PRC2 composition in Flag-EZH2 pull-downs from EZHIP-knockout versus wild-type human U2OS cells

Flag-tagged EZH2 was immunoprecipitated from nuclear extracts of U2OS osteosarcoma cells that either express EZHIP or lack it after CRISPR knockout. EZHIP is a PRC2 cofactor, normally found mainly in gonads but present in U2OS cells, that restrains the histone H3 lysine 27 methyltransferase activity of the complex. The comparison asks whether removing EZHIP alters which accessory subunits accompany EZH2.

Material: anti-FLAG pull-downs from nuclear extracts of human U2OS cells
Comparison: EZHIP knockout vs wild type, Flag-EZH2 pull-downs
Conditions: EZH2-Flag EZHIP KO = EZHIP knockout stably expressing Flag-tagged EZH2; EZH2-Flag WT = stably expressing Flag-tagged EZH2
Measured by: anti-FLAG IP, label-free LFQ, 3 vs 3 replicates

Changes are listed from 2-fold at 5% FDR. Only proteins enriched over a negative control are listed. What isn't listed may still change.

Of 551 proteins compared, 5 were higher and 2 lower in “EZH2-Flag EZHIP KO” than in “EZH2-Flag WT”.

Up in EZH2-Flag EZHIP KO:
Gene,Description,Fold change,Same direction in
C10orf12,C10orf12 protein,16x,3/3
JARID2,Protein Jumonji,4.3x,3/3
AEBP2,Zinc finger protein AEBP2,3.8x,3/3
LCOR,Ligand-dependent corepressor,3.2x,3/3
PHF19,PHD finger protein 19,2x,3/3

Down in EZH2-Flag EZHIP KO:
Symbol,Protein name,Fold change,Same direction in
EZHIP,EZH inhibitory protein,19000x,2/2
PHF1,PHD finger protein 1,2.5x,3/3

Without EZHIP, the accessory subunits C10orf12 (PALI1), JARID2 and AEBP2 co-purify with EZH2 more strongly. These cofactors stimulate PRC2 catalysis, so the shift fits with EZHIP acting by weakening their association with the core complex. The knockout is a single clone that also carries its own Flag-EZH2 transgene, so some difference in transgene level or clonal background cannot be excluded.